# Protein content of cultured Leishmania major Friedlin parasites (rows 1–222 of 5332)

Leishmania major is a trypanosomatid parasite that causes cutaneous leishmaniasis. In culture it grows as the flagellated promastigote form. Here, whole-cell lysates of cultured Friedlin-strain parasites were profiled, some left untreated and some exposed to IgM natural antibodies, which make the parasites clump together. The study proposes that this clumping favours genetic exchange between parasites. Both conditions are combined in this overview.

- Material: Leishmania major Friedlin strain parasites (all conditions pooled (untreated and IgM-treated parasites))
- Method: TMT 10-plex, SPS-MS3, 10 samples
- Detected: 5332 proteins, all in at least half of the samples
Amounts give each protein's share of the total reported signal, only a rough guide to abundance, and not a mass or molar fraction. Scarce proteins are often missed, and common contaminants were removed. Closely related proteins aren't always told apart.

| Gene | Protein | Amount (%) |
| --- | --- | --- |
| LmjF.13.0310 | alpha tubulin | 2.5 |
| LmjF.17.0086 | elongation factor 1-alpha | 1.3 |
| LmjF.19.0050 | histone H2B | 1 |
| LmjF.30.2970 | glyceraldehyde 3-phosphate dehydrogenase, glycosomal | 0.88 |
| LmjF.13.1650 | dynein heavy chain, putative | 0.45 |
| LmjF.25.0980 | dynein heavy chain, putative | 0.43 |
| LmjF.22.1560 | 60S ribosomal protein L14, putative | 0.43 |
| LmjF.27.0500 | calpain-like cysteine peptidase, putative | 0.35 |
| LmjF.33.0820 | beta tubulin | 0.35 |
| LmjF.01.0420 | ribosomal protein S7, putative | 0.34 |
| LmjF.06.0410 | 60S ribosomal protein L19, putative | 0.34 |
| LmjF.36.3910 | S-adenosylhomocysteine hydrolase | 0.33 |
| LmjF.18.0510 | aconitase, putative | 0.33 |
| LmjF.28.2780 | heat-shock protein hsp70, putative | 0.32 |
| LmjF.34.2900 | ribosomal protein L3, putative | 0.31 |
| LmjF.15.1010 | glutamate dehydrogenase | 0.31 |
| LmjF.35.3290 | 60S ribosomal subunit protein L31, putative | 0.31 |
| LmjF.36.0190 | elongation factor 2 | 0.3 |
| LmjF.23.0040 | peroxidoxin | 0.29 |
| LmjF.34.1520 | p25-alpha, putative | 0.29 |
| LmjF.36.2020 | chaperonin HSP60, mitochondrial precursor | 0.28 |
| LmjF.33.0336 | heat shock protein 83 | 0.28 |
| LmjF.34.2470 | ribosomal protein l35a, putative | 0.28 |
| LmjF.19.0710 | glycosomal malate dehydrogenase | 0.27 |
| LmjF.24.2110 | 3-hydroxy-3-methylglutaryl-CoA synthase, putative | 0.27 |
| LmjF.15.1160 | tryparedoxin peroxidase | 0.26 |
| LmjF.16.1430 | Paraflagellar rod protein 2-1 | 0.25 |
| LmjF.30.2550 | heat shock 70-related protein 1, mitochondrial precursor, putative | 0.25 |
| LmjF.35.1440 | 60S ribosomal protein L2, putative | 0.25 |
| LmjF.29.1160 | tryparedoxin 1, putative | 0.25 |
| LmjF.25.2140 | succinyl-CoA synthetase alpha subunit, putative | 0.24 |
| LmjF.21.0930 | histone H2A, putative | 0.24 |
| LmjF.23.1220 | T-complex protein 1, gamma subunit, putative | 0.24 |
| LmjF.27.2400 | heat shock protein DNAJ, putative | 0.24 |
| LmjF.36.1260 | fructose-1,6-bisphosphate aldolase | 0.23 |
| LmjF.28.2560 | 40S ribosomal protein S17, putative | 0.23 |
| LmjF.33.0920 | 40S ribosomal protein S3, putative | 0.23 |
| LmjF.28.1200 | luminal binding protein 1 (BiP), putative | 0.23 |
| LmjF.11.0630 | metallo-peptidase, Clan MF, Family M17 | 0.23 |
| LmjF.34.0140 | malate dehydrogenase | 0.23 |
| LmjF.18.1370 | heat shock protein 110, putative | 0.23 |
| LmjF.34.0860 | 60S ribosomal protein L13a, putative | 0.22 |
| LmjF.35.1900 | 60S ribosomal protein L5, putative | 0.22 |
| LmjF.24.2080 | 40S ribosomal protein S8, putative | 0.22 |
| LmjF.30.3340 | 60S ribosomal protein L9, putative | 0.22 |
| LmjF.18.0670 | citrate synthase, putative | 0.22 |
| LmjF.32.0450 | 40S ribosomal protein S2 | 0.22 |
| LmjF.25.0730 | eukaryotic initiation factor 5a, putative | 0.22 |
| LmjF.21.1552 | ATP-dependent RNA helicase SUB2, putative | 0.22 |
| LmjF.13.0450 | ALBA-domain protein 1 | 0.21 |
| LmjF.32.2710 | ribosomal protein L27, putative | 0.21 |
| LmjF.36.1630 | clathrin heavy chain, putative | 0.21 |
| LmjF.35.4130 | polyadenylate-binding protein 2 | 0.2 |
| LmjF.29.1270 | Heat shock protein 100 kDa | 0.2 |
| LmjF.11.1000 | pyruvate phosphate dikinase, putative | 0.2 |
| LmjF.10.0290 | isocitrate dehydrogenase | 0.2 |
| LmjF.29.1090 | ribosomal protein L1a, putative | 0.2 |
| LmjF.05.0380 | microtubule-associated protein, putative | 0.2 |
| LmjF.25.0910 | cyclophilin a, putative | 0.2 |
| LmjF.19.0630 | histone H3 variant V | 0.19 |
| LmjF.18.1520 | P-type H+-ATPase, putative | 0.19 |
| LmjF.18.1380 | pyruvate dehydrogenase E1 component alpha subunit, putative | 0.18 |
| LmjF.35.1180 | NADH-dependent fumarate reductase, putative | 0.18 |
| LmjF.23.0690 | 3-ketoacyl-CoA thiolase, putative | 0.18 |
| LmjF.35.3860 | T-complex protein 1, eta subunit, putative | 0.18 |
| LmjF.24.1510 | translationally controlled tumor protein (TCTP), putative | 0.18 |
| LmjF.32.0400 | ATP-dependent RNA helicase HEL67 | 0.18 |
| LmjF.34.0350 | eukaryotic translation initiation factor 5, putative | 0.17 |
| LmjF.35.0030 | pyruvate kinase | 0.17 |
| LmjF.27.1300 | KH domain containing protein, putative | 0.17 |
| LmjF.27.1730 | Flabarin, putative | 0.17 |
| LmjF.14.1160 | enolase | 0.17 |
| LmjF.21.1090 | T-complex protein 1, delta subunit, putative | 0.17 |
| LmjF.35.3800 | 60S ribosomal protein L23, putative | 0.17 |
| LmjF.17.0010 | eukaryotic translation initiation factor 3 subunit a | 0.17 |
| LmjF.02.0740 | dipeptylcarboxypeptidase, putative | 0.17 |
| LmjF.19.0210 | ADP,ATP carrier protein 1, mitochondrial precursor, putative | 0.17 |
| LmjF.36.6940 | protein disulfide isomerase 2 | 0.16 |
| LmjF.12.0530 | glucose-6-phosphate isomerase | 0.16 |
| LmjF.08.1110 | stress-induced protein sti1 | 0.16 |
| LmjF.36.6750 | prolyl endopeptidase | 0.16 |
| LmjF.20.0100 | phosphoglycerate kinase C, glycosomal | 0.16 |
| LmjF.33.0720 | 60S ribosomal protein L6, putative | 0.16 |
| LmjF.30.3240 | glutamyl-tRNA synthetase, putative | 0.16 |
| LmjF.25.1180 | ATP synthase subunit beta, mitochondrial, putative | 0.15 |
| LmjF.36.2660 | dihydrolipoamide acetyltransferase precursor, putative | 0.15 |
| LmjF.03.0200 | delta-1-pyrroline-5-carboxylate dehydrogenase, putative | 0.15 |
| LmjF.36.6910 | T-complex protein 1, theta subunit, putative | 0.15 |
| LmjF.36.3740 | 60S ribosomal protein L34, putative | 0.15 |
| LmjF.35.2200 | RNA-binding protein, putative | 0.15 |
| LmjF.36.5620 | isoleucyl-tRNA synthetase, putative | 0.15 |
| LmjF.36.4510 | 60S ribosomal protein L18, putative | 0.15 |
| LmjF.29.1750 | paraflagellar rod protein 1D, putative | 0.15 |
| LmjF.36.5120 | 40S ribosomal protein SA, putative | 0.15 |
| LmjF.09.1010 | Present in the outer mitochondrial membrane proteome 10 | 0.15 |
| LmjF.36.1370 | Valosin-containing protein, putative | 0.15 |
| LmjF.17.1290 | eukaryotic translation initiation factor 3 subunit b | 0.15 |
| LmjF.27.1260 | T-complex protein 1, beta subunit, putative | 0.15 |
| LmjF.26.1960 | nucleolar protein , putative | 0.15 |
| LmjF.28.0890 | ribonucleoside-diphosphate reductase large chain, putative | 0.15 |
| LmjF.12.0670 | cytochrome oxidase subunit IV, putative | 0.15 |
| LmjF.19.0160 | metallo-peptidase, Clan MG, Family M24 | 0.15 |
| LmjF.21.0810 | methionyl-tRNA synthetase | 0.14 |
| LmjF.09.0930 | calmodulin, putative | 0.14 |
| LmjF.21.0980 | intraflagellar transport protein 172, putative | 0.14 |
| LmjF.15.0010 | histone H4 | 0.14 |
| LmjF.35.4470 | Co-chaperone protein P23 | 0.14 |
| LmjF.33.2440 | hypothetical protein, conserved | 0.14 |
| LmjF.35.0970 | aldose 1-epimerase, putative | 0.14 |
| LmjF.16.0610 | histone H3, putative | 0.14 |
| LmjF.35.3100 | ATP-dependent RNA helicase, putative | 0.14 |
| LmjF.35.3340 | 6-phosphogluconate dehydrogenase, decarboxylating, putative | 0.14 |
| LmjF.31.2150 | prostaglandin f2-alpha synthase | 0.14 |
| LmjF.23.1020 | hypothetical protein, unknown function | 0.14 |
| LmjF.33.2540 | metallo-peptidase, Clan MA(E) Family M32 | 0.14 |
| LmjF.30.3520 | S-adenosylmethionine synthetase | 0.14 |
| LmjF.13.1100 | leucyl-tRNA synthetase, putative | 0.14 |
| LmjF.09.0970 | elongation factor-1 gamma | 0.14 |
| LmjF.21.1720 | 60S ribosomal protein L32 | 0.14 |
| LmjF.27.0510 | calpain-like cysteine peptidase, putative | 0.14 |
| LmjF.33.3150 | 40S ribosomal protein S13, putative | 0.13 |
| LmjF.36.6980 | eukaryotic translation initiation factor 3 subunit c | 0.13 |
| LmjF.04.0050 | hypothetical protein, conserved | 0.13 |
| LmjF.25.2410 | hypothetical protein, conserved | 0.13 |
| LmjF.31.2970 | acetyl-CoA carboxylase | 0.13 |
| LmjF.05.0510 | ATP synthase F1, alpha subunit, putative | 0.13 |
| LmjF.27.1810 | Phosphoenolpyruvate carboxykinase | 0.13 |
| LmjF.36.4230 | paraflagellar rod component, putative | 0.13 |
| LmjF.36.5100 | hypothetical protein, conserved | 0.13 |
| LmjF.23.0560 | kinesin-C | 0.13 |
| LmjF.24.1980 | STOP axonemal protein, putative | 0.13 |
| LmjF.36.0070 | stress-inducible protein STI1 homolog | 0.13 |
| LmjF.29.2200 | dynamin-1-like protein | 0.13 |
| LmjF.33.2390 | heat shock protein, putative | 0.13 |
| LmjF.31.1220 | Pyrophosphate-energized vacuolar membrane proton pump 1, putative | 0.13 |
| LmjF.07.0800 | flavoprotein subunit-like protein | 0.13 |
| LmjF.19.1530 | FK506-binding protein (FKBP)-type peptidyl-prolyl isomerase, putative | 0.13 |
| LmjF.16.1420 | hypothetical protein, conserved | 0.12 |
| LmjF.35.1380 | mitochondrial processing peptidase, beta subunit, putative | 0.12 |
| LmjF.13.1660 | chaperonin TCP20, putative | 0.12 |
| LmjF.13.0570 | 40S ribosomal protein S12, putative | 0.12 |
| LmjF.35.1410 | threonyl-tRNA synthetase, putative | 0.12 |
| LmjF.36.6760 | ATP synthase delta (OSCP) subunit, putative | 0.12 |
| LmjF.27.0760 | ras-related protein RAB1A, putative | 0.12 |
| LmjF.26.1020 | Inner arm dynein 5-1 | 0.12 |
| LmjF.22.0300 | hypothetical protein, conserved | 0.12 |
| LmjF.22.1540 | alanyl-tRNA synthetase, putative | 0.12 |
| LmjF.32.3270 | chaperonin alpha subunit, putative | 0.12 |
| LmjF.32.0950 | Staphylococcal nuclease homologue/Tudor domain containing protein, putative | 0.12 |
| LmjF.35.2010 | 40S ribosomal protein S6, putative | 0.12 |
| LmjF.18.1220 | bifunctional aminoacyl-tRNA synthetase, putative | 0.12 |
| LmjF.07.0510 | 60S ribosomal protein L7a, putative | 0.12 |
| LmjF.36.1650 | proteasome subunit beta type-5, putative | 0.11 |
| LmjF.03.0690 | DEAD/DEAH box helicase, putative | 0.11 |
| LmjF.30.3090 | RNA-binding protein 42 (RNA-binding motif protein 42), putative | 0.11 |
| LmjF.13.0090 | metallo-peptidase, Clan MA(E) Family M32 | 0.11 |
| LmjF.25.1120 | aldehyde dehydrogenase, mitochondrial precursor | 0.11 |
| LmjF.31.0560 | mevalonate kinase, putative | 0.11 |
| LmjF.35.3780 | 60S ribosomal protein L27A/L29, putative | 0.11 |
| LmjF.27.1310 | arginyl-tRNA synthetase, putative | 0.11 |
| LmjF.27.1870 | trypanothione synthetase | 0.11 |
| LmjF.36.6650 | 2,3-bisphosphoglycerate-independent phosphoglycerate mutase | 0.11 |
| LmjF.03.0980 | eukaryotic translation initiation factor 2 subunit alpha | 0.11 |
| LmjF.23.1310 | dynein heavy chain, putative | 0.11 |
| LmjF.04.0950 | 60S ribosomal protein L10, putative | 0.11 |
| LmjF.34.3880 | dynein heavy chain, putative | 0.11 |
| LmjF.32.3310 | dihydrolipoamide dehydrogenase, putative | 0.11 |
| LmjF.14.0190 | Thioredoxin-like, putative | 0.11 |
| LmjF.16.0550 | orotidine-5-phosphate decarboxylase/orotate phosphoribosyltransferase, putative | 0.11 |
| LmjF.31.2600 | calreticulin, putative | 0.11 |
| LmjF.28.2910 | glutamate dehydrogenase, putative | 0.11 |
| LmjF.34.0840 | translation elongation factor 1-beta, putative | 0.11 |
| LmjF.19.0985 | 4-coumarate:coa ligase-like protein | 0.1 |
| LmjF.26.0180 | 60S ribosomal protein L7, putative | 0.1 |
| LmjF.13.1480 | Ran-binding protein 1, putative | 0.1 |
| LmjF.36.6060 | eukaryotic translation initiation factor 4 gamma 4 | 0.1 |
| LmjF.30.3680 | hypothetical protein, conserved | 0.1 |
| LmjF.30.3130 | valyl-tRNA synthetase, putative | 0.1 |
| LmjF.23.0110 | GDP-mannose pyrophosphorylase | 0.1 |
| LmjF.27.1220 | hypothetical protein, conserved | 0.1 |
| LmjF.13.1230 | 40S ribosomal protein S4, putative | 0.1 |
| LmjF.21.0730 | 60S ribosomal protein L36, putative | 0.1 |
| LmjF.35.4010 | cAMP-dependent protein kinase catalytic subunit 1 | 0.1 |
| LmjF.36.2950 | succinyl-CoA ligase | 0.1 |
| LmjF.06.0860 | dihydrofolate reductase-thymidylate synthase | 0.1 |
| LmjF.28.2210 | glycoprotein 96-92, putative | 0.1 |
| LmjF.13.1190 | adenylosuccinate synthetase, putative | 0.1 |
| LmjF.03.0230 | long chain fatty Acyl CoA synthetase, putative | 0.1 |
| LmjF.04.1230 | actin | 0.1 |
| LmjF.34.2340 | asparaginyl-tRNA synthetase, putative | 0.1 |
| LmjF.36.4910 | hypothetical protein, conserved | 0.099 |
| LmjF.16.0480 | Bifunctional arabino/fucokinase pyrophosphorylase | 0.098 |
| LmjF.29.2510 | ATP-dependent 6-phosphofructokinase, glycosomal | 0.098 |
| LmjF.29.0820 | CPC cysteine peptidase, Clan CA, family C1, Cathepsin B-like | 0.098 |
| LmjF.27.0870 | Repeat of unknown function (DUF1126)/EF-hand domain pair, putative | 0.098 |
| LmjF.25.1420 | GTP-binding protein, putative | 0.097 |
| LmjF.36.2130 | ATP-dependent RNA helicase DBP2A, putative | 0.097 |
| LmjF.11.1130 | 60S ribosomal protein L28, putative | 0.097 |
| LmjF.26.2220 | ribosomal protein L38, putative | 0.096 |
| LmjF.34.3650 | 60S ribosomal protein L21, putative | 0.096 |
| LmjF.34.3670 | vacuolar ATP synthase catalytic subunit A, putative | 0.096 |
| LmjF.35.0370 | ATP-dependent DEAD-box RNA helicase, putative | 0.096 |
| LmjF.23.1230 | hypothetical protein, conserved | 0.096 |
| LmjF.26.2340 | 60S ribosomal protein L35, putative | 0.095 |
| LmjF.29.0940 | 5-histidylcysteine sulfoxide synthase, putative | 0.095 |
| LmjF.21.0430 | hypothetical protein, conserved | 0.095 |
| LmjF.29.2240 | Aminopeptidase M1, putative | 0.095 |
| LmjF.28.2260 | glycosomal membrane protein, putative | 0.094 |
| LmjF.36.4780 | paraflagellar rod component, putative | 0.093 |
| LmjF.16.0590 | carbamoyl-phosphate synthase, putative | 0.093 |
| LmjF.04.0680 | ubiquitin-conjugating enzyme E2, putative | 0.093 |
| LmjF.33.1610 | cytosolic nonspecific dipeptidase, putative | 0.093 |
| LmjF.02.0310 | Soluble NSF attachment protein, SNAP, putative | 0.093 |
| LmjF.28.2860 | cytosolic malate dehydrogenase | 0.093 |
| LmjF.28.2880 | dynein heavy chain, putative | 0.092 |
| LmjF.27.0880 | 2-oxoglutarate dehydrogenase subunit, putative | 0.092 |
| LmjF.29.0870 | hypothetical protein, conserved | 0.092 |
| LmjF.24.2060 | transketolase | 0.091 |
| LmjF.15.1440 | glutaminyl-tRNA synthetase, putative | 0.091 |
| LmjF.36.5150 | kinesin-D | 0.09 |
| LmjF.21.0800 | CCR4-NOT transcription complex subunit 1 | 0.09 |
| LmjF.11.0100 | seryl-tRNA synthetase | 0.09 |

Cytoskeletal and motility proteins rank high: alpha and beta tubulin, two dynein heavy chains and paraflagellar rod protein 2, a structure unique to the flagella of kinetoplastids and related protists. Glycosomal glyceraldehyde 3-phosphate dehydrogenase and glycosomal malate dehydrogenase come from glycosomes, the peroxisome-derived organelles where trypanosomatids carry out much of glycolysis. Tryparedoxin peroxidase and tryparedoxin belong to the trypanothione-based antioxidant system that these parasites use in place of glutathione-based systems.